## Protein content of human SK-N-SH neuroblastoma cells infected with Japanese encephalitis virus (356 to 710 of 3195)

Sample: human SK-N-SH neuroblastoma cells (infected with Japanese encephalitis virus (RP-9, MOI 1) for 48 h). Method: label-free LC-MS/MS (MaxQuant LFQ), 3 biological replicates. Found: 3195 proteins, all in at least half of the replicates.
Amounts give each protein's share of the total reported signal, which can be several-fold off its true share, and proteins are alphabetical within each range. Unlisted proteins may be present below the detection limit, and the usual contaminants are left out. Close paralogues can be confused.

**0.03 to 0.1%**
- AARS1 – Alanine--tRNA ligase, cytoplasmic
- ACAA2 – 3-ketoacyl-CoA thiolase, mitochondrial
- ACADVL – Very long-chain specific acyl-CoA dehydrogenase, mitochondrial
- ACTR1A – Alpha-centractin
- ACTR2 – Actin-related protein 2
- ADH5 – Alcohol dehydrogenase class-3
- AHSA1 – Activator of 90 kDa heat shock protein ATPase homolog 1
- AIFM1 – Apoptosis-inducing factor 1, mitochondrial
- AK2 – Adenylate kinase 2, mitochondrial
- ALDH18A1 – Delta-1-pyrroline-5-carboxylate synthase
- ALDH2 – Aldehyde dehydrogenase, mitochondrial
- ALDH9A1 – 4-trimethylaminobutyraldehyde dehydrogenase
- ALYREF – THO complex subunit 4
- AP2B1 – AP-2 complex subunit beta
- ARPC1B – Actin-related protein 2/3 complex subunit 1B
- ATP1A1 – Sodium/potassium-transporting ATPase subunit alpha-1
- ATP2A2 – Sarcoplasmic/endoplasmic reticulum calcium ATPase 2
- ATP5PO – ATP synthase peripheral stalk subunit OSCP, mitochondrial
- BANF1 – Barrier-to-autointegration factor
- CAD – Multifunctional protein CAD
- CAPN2 – Calpain-2 catalytic subunit
- CAPRIN1 – Caprin-1
- CAPZB – F-actin-capping protein subunit beta
- CAV1 – Caveolin-1
- CAVIN1 – Caveolae-associated protein 1
- CBX3 – Chromobox protein homolog 3
- CD44 – CD44 antigen
- CDC37 – Hsp90 co-chaperone Cdc37
- CEP170 – Centrosomal protein of 170 kDa
- CHCHD3 – MICOS complex subunit MIC19
- CLTA – Clathrin light chain A
- CNN3 – Calponin-3
- COPA – Coatomer subunit alpha
- COPB1 – Coatomer subunit beta
- COPB2 – Coatomer subunit beta'
- CPNE3 – Copine-3
- CRIP2 – Cysteine-rich protein 2
- DCTN1 – Dynactin subunit 1
- DCTN2 – Dynactin subunit 2
- DDOST – Dolichyl-diphosphooligosaccharide--protein glycosyltransferase 48 kDa subunit
- DDX1 – ATP-dependent RNA helicase DDX1
- DDX17 – Probable ATP-dependent RNA helicase DDX17
- DHX15 – ATP-dependent RNA helicase DHX15
- DLST – Dihydrolipoyllysine-residue succinyltransferase component of 2-oxoglutarate dehydrogenase complex, mitochondrial
- DNAJA1 – DnaJ homolog subfamily A member 1
- DSTN – Destrin
- DYNLL1 – Dynein light chain 1, cytoplasmic
- ECH1 – Delta(3,5)-Delta(2,4)-dienoyl-CoA isomerase, mitochondrial
- ECHS1 – Enoyl-CoA hydratase, mitochondrial
- EIF2S1 – Eukaryotic translation initiation factor 2 subunit 1
- EIF2S3/EIF2S3B – Eukaryotic translation initiation factor 2 subunit 3
- EIF3B – Eukaryotic translation initiation factor 3 subunit B
- EIF4H – Eukaryotic translation initiation factor 4H
- EIF6 – Eukaryotic translation initiation factor 6
- ELAVL4 – ELAV-like protein 4
- ENAH – Protein enabled homolog
- ERP29 – Endoplasmic reticulum resident protein 29
- ESYT1 – Extended synaptotagmin-1
- ETFA – Electron transfer flavoprotein subunit alpha, mitochondrial
- FBL – rRNA 2'-O-methyltransferase fibrillarin
- FH – Fumarate hydratase, mitochondrial
- FKBP10 – Peptidyl-prolyl cis-trans isomerase FKBP10
- FKBP9 – Peptidyl-prolyl cis-trans isomerase FKBP9
- FUBP3 – Far upstream element-binding protein 3
- G3BP1 – Ras GTPase-activating protein-binding protein 1
- G6PD – Glucose-6-phosphate 1-dehydrogenase
- GARS1 – Glycine--tRNA ligase
- GART – Trifunctional purine biosynthetic protein adenosine-3
- GLUD1/GLUD2 – Glutamate dehydrogenase 1, mitochondrial
- GMPS – GMP synthase [glutamine-hydrolyzing]
- GNB1 – Guanine nucleotide-binding protein G(I)/G(S)/G(T) subunit beta-1
- GSTO1 – Glutathione S-transferase omega-1
- GTF2I – General transcription factor II-I
- HDLBP – Vigilin
- HINT1 – Adenosine 5'-monophosphoramidase HINT1
- HNRNPAB – Heterogeneous nuclear ribonucleoprotein A/B
- HNRNPDL – Heterogeneous nuclear ribonucleoprotein D-like
- HNRNPUL1 – Heterogeneous nuclear ribonucleoprotein U-like protein 1
- IARS1 – Isoleucine--tRNA ligase, cytoplasmic
- IARS2 – Isoleucine--tRNA ligase, mitochondrial
- IGF2BP3 – Insulin-like growth factor 2 mRNA-binding protein 3
- ITGA3 – Integrin alpha-3
- KARS1 – Lysine--tRNA ligase
- KHDRBS1 – KH domain-containing, RNA-binding, signal transduction-associated protein 1
- KIF5B – Kinesin-1 heavy chain
- KTN1 – Kinectin
- LAMB1 – Laminin subunit beta-1
- LAP3 – Cytosol aminopeptidase
- LMO7 – LIM domain only protein 7
- LONP1 – Lon protease homolog, mitochondrial
- MANF – Mesencephalic astrocyte-derived neurotrophic factor
- MARCKSL1 – MARCKS-related protein
- MCM3 – DNA replication licensing factor MCM3
- MCM4 – DNA replication licensing factor MCM4
- MCM6 – DNA replication licensing factor MCM6
- MCM7 – DNA replication licensing factor MCM7
- MDH1 – Malate dehydrogenase, cytoplasmic
- MRPL45 – Large ribosomal subunit protein mL45
- MTPN – Myotrophin
- MYO1B – Unconventional myosin-Ib
- MYOF – Myoferlin
- NACA – Nascent polypeptide-associated complex subunit alpha
- NAP1L1 – Nucleosome assembly protein 1-like 1
- NAP1L4 – Nucleosome assembly protein 1-like 4
- NCAM1 – Neural cell adhesion molecule 1
- NEFM – Neurofilament medium polypeptide
- NIBAN1 – Protein Niban 1
- NOMO1 – BOS complex subunit NOMO1
- NPEPPS – Puromycin-sensitive aminopeptidase
- NSF – Vesicle-fusing ATPase
- NUDC – Nuclear migration protein nudC
- NUP93 – Nuclear pore complex protein Nup93
- OAT – Ornithine aminotransferase, mitochondrial
- OGDH – 2-oxoglutarate dehydrogenase complex component E1
- P4HA1 – Prolyl 4-hydroxylase subunit alpha-1
- PABPC4 – Polyadenylate-binding protein 4
- PCNA – Proliferating cell nuclear antigen
- PDHA1 – Pyruvate dehydrogenase E1 component subunit alpha, somatic form, mitochondrial
- PDHB – Pyruvate dehydrogenase E1 component subunit beta, mitochondrial
- PGD – 6-phosphogluconate dehydrogenase, decarboxylating
- PHGDH – D-3-phosphoglycerate dehydrogenase
- PLOD3 – Multifunctional procollagen lysine hydroxylase and glycosyltransferase LH3
- PPA1 – Inorganic pyrophosphatase
- PPM1G – Protein phosphatase 1G
- PSMA1 – Proteasome subunit alpha type-1
- PSMA3 – Proteasome subunit alpha type-3
- PSMA5 – Proteasome subunit alpha type-5
- PSMA6 – Proteasome subunit alpha type-6
- PSMA7 – Proteasome subunit alpha type-7
- PSMC2 – 26S proteasome regulatory subunit 7
- PSMC4 – 26S proteasome regulatory subunit 6B
- PSMC5 – 26S proteasome regulatory subunit 8
- PSMC6 – 26S proteasome regulatory subunit 10B
- PSMD1 – 26S proteasome non-ATPase regulatory subunit 1
- PSMD11 – 26S proteasome non-ATPase regulatory subunit 11
- PSMD3 – 26S proteasome non-ATPase regulatory subunit 3
- PSMD6 – 26S proteasome non-ATPase regulatory subunit 6
- PSME1 – Proteasome activator complex subunit 1
- PSME2 – Proteasome activator complex subunit 2
- PTMS – Parathymosin
- PUF60 – Poly(U)-binding-splicing factor PUF60
- QARS1 – Glutamine--tRNA ligase
- RAB11B/RAB11A – Ras-related protein Rab-11B
- RAB1A – Ras-related protein Rab-1A
- RAB7A – Ras-related protein Rab-7a
- RAC1/RAC3 – Ras-related C3 botulinum toxin substrate 1
- RAD23B – UV excision repair protein RAD23 homolog B
- RALY – RNA-binding protein Raly
- RBBP7 – Histone-binding protein RBBP7
- RCC2 – Protein RCC2
- RHOA – Transforming protein RhoA
- RNPEP – Aminopeptidase B
- RPL22 – Large ribosomal subunit protein eL22
- RPL24 – Large ribosomal subunit protein eL24
- RPL29 – Large ribosomal subunit protein eL29
- RPL35 – Large ribosomal subunit protein uL29
- RPL35A – Large ribosomal subunit protein eL33
- RPL36A – Large ribosomal subunit protein eL42
- RPL37A – Large ribosomal subunit protein eL43
- RPN2 – Dolichyl-diphosphooligosaccharide--protein glycosyltransferase subunit 2
- RPS10 – Small ribosomal subunit protein eS10
- RPS17 – Small ribosomal subunit protein eS17
- RPS21 – Small ribosomal subunit protein eS21
- RPS23 – Small ribosomal subunit protein uS12
- RPS27 – Small ribosomal subunit protein eS27
- RPS28 – Small ribosomal subunit protein eS28
- RPS6 – Small ribosomal subunit protein eS6
- RTCB – RNA-splicing ligase RtcB homolog
- SAFB – Scaffold attachment factor B1
- SDHA – Succinate dehydrogenase [ubiquinone] flavoprotein subunit, mitochondrial
- SEC13 – Protein SEC13 homolog
- SEC31A – Protein transport protein Sec31A
- SF3A3 – Splicing factor 3A subunit 3
- SF3B1 – Splicing factor 3B subunit 1
- SLC25A3 – Solute carrier family 25 member 3
- SMARCC2 – SWI/SNF complex subunit SMARCC2
- SNRNP70 – U1 small nuclear ribonucleoprotein 70 kDa
- SNRPA – U1 small nuclear ribonucleoprotein A
- SNRPB/SNRPN – Small nuclear ribonucleoprotein-associated proteins B and B'
- SNRPD3 – Small nuclear ribonucleoprotein Sm D3
- SNU13 – NHP2-like protein 1
- SRP14 – Signal recognition particle 14 kDa protein
- SRP9 – Signal recognition particle 9 kDa protein
- SRRM2 – Serine/arginine repetitive matrix protein 2
- SRRT – Serrate RNA effector molecule homolog
- SRSF2 – Serine/arginine-rich splicing factor 2
- SRSF6 – Serine/arginine-rich splicing factor 6
- STAT1 – Signal transducer and activator of transcription 1-alpha/beta
- STOML2 – Stomatin-like protein 2, mitochondrial
- STRAP – Serine-threonine kinase receptor-associated protein
- SUMO2 – Small ubiquitin-related modifier 2
- TALDO1 – Transaldolase
- TARDBP – TAR DNA-binding protein 43
- TCOF1 – Treacle protein
- THRAP3 – Thyroid hormone receptor-associated protein 3
- TOMM70 – Mitochondrial import receptor subunit TOM70
- TRA2B – Transformer-2 protein homolog beta
- TRAP1 – Heat shock protein 75 kDa, mitochondrial
- U2AF2 – Splicing factor U2AF 65 kDa subunit
- UBAP2L – Ubiquitin-associated protein 2-like
- UBE2N – Ubiquitin-conjugating enzyme E2 N
- UBE2V1 – Ubiquitin-conjugating enzyme E2 variant 1
- UGP2 – UTP--glucose-1-phosphate uridylyltransferase
- UQCRC1 – Cytochrome b-c1 complex subunit 1, mitochondrial
- USP5 – Ubiquitin carboxyl-terminal hydrolase 5
- VGF – Neurosecretory protein VGF
- WARS1 – Tryptophan--tRNA ligase, cytoplasmic
- YARS1 – Tyrosine--tRNA ligase, cytoplasmic
- YWHAH – 14-3-3 protein eta

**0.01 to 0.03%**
- ACAT2 – Acetyl-CoA acetyltransferase, cytosolic
- ACO2 – Aconitate hydratase, mitochondrial
- ACOT7 – Cytosolic acyl coenzyme A thioester hydrolase
- ADAR – Double-stranded RNA-specific adenosine deaminase
- AIMP1 – Aminoacyl tRNA synthase complex-interacting multifunctional protein 1
- APEX1 – DNA repair nuclease/redox regulator APEX1
- APMAP – Adipocyte plasma membrane-associated protein
- ARCN1 – Coatomer subunit delta
- ARF1/ARF3 – ADP-ribosylation factor 1
- ARPC3 – Actin-related protein 2/3 complex subunit 3
- ATL3 – Atlastin-3
- ATP2B4 – Plasma membrane calcium-transporting ATPase 4
- ATP5PD – ATP synthase peripheral stalk subunit d, mitochondrial
- ATP6V1A – V-type proton ATPase catalytic subunit A
- BASP1 – Brain acid soluble protein 1
- BCAP31 – B-cell receptor-associated protein 31
- BOLA2 – BolA-like protein 2
- BTF3 – Transcription factor BTF3
- CAPNS1 – Calpain small subunit 1
- CBR1 – Carbonyl reductase [NADPH] 1
- CBX1 – Chromobox protein homolog 1
- CD59 – CD59 glycoprotein
- COX5A – Cytochrome c oxidase subunit 5A, mitochondrial
- COX5B – Cytochrome c oxidase subunit 5B, mitochondrial
- CRABP2 – Cellular retinoic acid-binding protein 2
- CRYZ – Quinone oxidoreductase
- CSDE1 – Cold shock domain-containing protein E1
- CSRP2 – Cysteine and glycine-rich protein 2
- CSTB – Cystatin-B
- CTNNB1 – Catenin beta-1
- CTNND1 – Catenin delta-1
- CTPS1 – CTP synthase 1
- DAZAP1 – DAZ-associated protein 1
- DDAH1 – N(G),N(G)-dimethylarginine dimethylaminohydrolase 1
- DDX46 – Probable ATP-dependent RNA helicase DDX46
- DEK – Protein DEK
- DKC1 – H/ACA ribonucleoprotein complex subunit DKC1
- DPYSL5 – Dihydropyrimidinase-related protein 5
- EIF2S2 – Eukaryotic translation initiation factor 2 subunit 2
- EIF3C/EIF3CL – Eukaryotic translation initiation factor 3 subunit C
- EIF3G – Eukaryotic translation initiation factor 3 subunit G
- EIF3I – Eukaryotic translation initiation factor 3 subunit I
- EIF3L – Eukaryotic translation initiation factor 3 subunit L
- EIF4B – Eukaryotic translation initiation factor 4B
- ENO2 – Gamma-enolase
- ERP44 – Endoplasmic reticulum resident protein 44
- ESD – S-formylglutathione hydrolase
- ETFB – Electron transfer flavoprotein subunit beta
- EZR – Ezrin
- FDXR – NADPH:adrenodoxin oxidoreductase, mitochondrial
- FEN1 – Flap endonuclease 1
- FHL1 – Four and a half LIM domains protein 1
- FKBP1A – Peptidyl-prolyl cis-trans isomerase FKBP1A
- G3BP2 – Ras GTPase-activating protein-binding protein 2
- GAP43 – Neuromodulin
- GATD3 – Glutamine amidotransferase-like class 1 domain-containing protein 3, mitochondrial
- GCN1 – Stalled ribosome sensor GCN1
- GDI1 – Rab GDP dissociation inhibitor alpha
- GLO1 – Lactoylglutathione lyase
- GRPEL1 – GrpE protein homolog 1, mitochondrial
- GSPT1 – Eukaryotic peptide chain release factor GTP-binding subunit ERF3A
- H1-0 – Histone H1.0
- H1-10 – Histone H1.10
- HARS1 – Histidine--tRNA ligase, cytoplasmic
- HCFC1 – Host cell factor 1
- HMGA1 – High mobility group protein HMG-I/HMG-Y
- HP1BP3 – Heterochromatin protein 1-binding protein 3
- HSP90AB2P – Putative heat shock protein HSP 90-beta 2
- IDH1 – Isocitrate dehydrogenase [NADP] cytoplasmic
- IPO7 – Importin-7
- ITGA2 – Integrin alpha-2
- LARS1 – Leucine--tRNA ligase, cytoplasmic
- LMAN1 – Protein ERGIC-53
- MACROH2A2 – Core histone macro-H2A.2
- MAPRE1 – Microtubule-associated protein RP/EB family member 1
- MARS1 – Methionine--tRNA ligase, cytoplasmic
- MCM2 – DNA replication licensing factor MCM2
- MCM5 – DNA replication licensing factor MCM5
- MOXD1 – DBH-like monooxygenase protein 1
- MRC2 – C-type mannose receptor 2
- MYDGF – Myeloid-derived growth factor
- NAPA – Alpha-soluble NSF attachment protein
- NARS1 – Asparagine--tRNA ligase, cytoplasmic
- NDUFS1 – NADH-ubiquinone oxidoreductase 75 kDa subunit, mitochondrial
- NIPSNAP1 – Protein NipSnap homolog 1
- NNT – NAD(P) transhydrogenase, mitochondrial
- NOP56 – Nucleolar protein 56
- NSUN2 – RNA cytosine C(5)-methyltransferase NSUN2
- NUP155 – Nuclear pore complex protein Nup155
- P05769 – Genome polyprotein from Murray valley encephalitis virus
- PAFAH1B1 – Platelet-activating factor acetylhydrolase IB subunit beta
- PAFAH1B3 – Platelet-activating factor acetylhydrolase IB subunit alpha1
- PAK2 – Serine/threonine-protein kinase PAK 2
- PDLIM7 – PDZ and LIM domain protein 7
- PFAS – Phosphoribosylformylglycinamidine synthase
- PFKP – ATP-dependent 6-phosphofructokinase, platelet type
- PGRMC1 – Membrane-associated progesterone receptor component 1
- PLS3 – Plastin-3
- PNN – Pinin
- PODXL – Podocalyxin
- PPIF – Peptidyl-prolyl cis-trans isomerase F, mitochondrial
- PPP1R12A – Protein phosphatase 1 regulatory subunit 12A
- PSMB1 – Proteasome subunit beta type-1
- PSMC1 – 26S proteasome regulatory subunit 4
- PSMC3 – 26S proteasome regulatory subunit 6A
- PSMD13 – 26S proteasome non-ATPase regulatory subunit 13
- PSMD4 – 26S proteasome non-ATPase regulatory subunit 4
- PYCR2 – Pyrroline-5-carboxylate reductase 2
- RAB14 – Ras-related protein Rab-14
- RAB6A/RAB6B – Ras-related protein Rab-6A
- RBP1 – Retinol-binding protein 1
- RCN1 – Reticulocalbin-1
- RCN2 – Reticulocalbin-2
- RECQL – ATP-dependent DNA helicase Q1
- RPA1 – Replication protein A 70 kDa DNA-binding subunit
- RPS15 – Small ribosomal subunit protein uS19
- RPS15A – Small ribosomal subunit protein uS8
- RPS5 – Small ribosomal subunit protein uS7
- RRBP1 – Ribosome-binding protein 1
- RTRAF – RNA transcription, translation and transport factor protein
- SCP2 – Sterol carrier protein 2
- SCRN1 – Secernin-1
- SH3BGRL3 – SH3 domain-binding glutamic acid-rich-like protein 3
- SLC25A13 – Electrogenic aspartate/glutamate antiporter SLC25A13, mitochondrial
- SLC25A5 – ADP/ATP translocase 2
- SLIRP – SRA stem-loop-interacting RNA-binding protein, mitochondrial
- SNRNP40 – U5 small nuclear ribonucleoprotein 40 kDa protein
- SNRPD1 – Small nuclear ribonucleoprotein Sm D1
- SRP72 – Signal recognition particle subunit SRP72
- SRSF9 – Serine/arginine-rich splicing factor 9
- SSBP1 – Single-stranded DNA-binding protein, mitochondrial
- SSR4 – Translocon-associated protein subunit delta
- TARS1 – Threonine--tRNA ligase 1, cytoplasmic
- THY1 – Thy-1 membrane glycoprotein
- TMED10 – Transmembrane emp24 domain-containing protein 10
- TMPO – Lamina-associated polypeptide 2, isoform alpha
- TNPO1 – Transportin-1
- TOP1 – DNA topoisomerase 1
- TUBB6 – Tubulin beta-6 chain
- U2AF1/U2AF1L4 – Splicing factor U2AF 35 kDa subunit
- UBA2 – SUMO-activating enzyme subunit 2
- UGDH – UDP-glucose 6-dehydrogenase
- USP14 – Ubiquitin carboxyl-terminal hydrolase 14
- VARS1 – Valine--tRNA ligase
- VPS35 – Vacuolar protein sorting-associated protein 35
- XPO1 – Exportin-1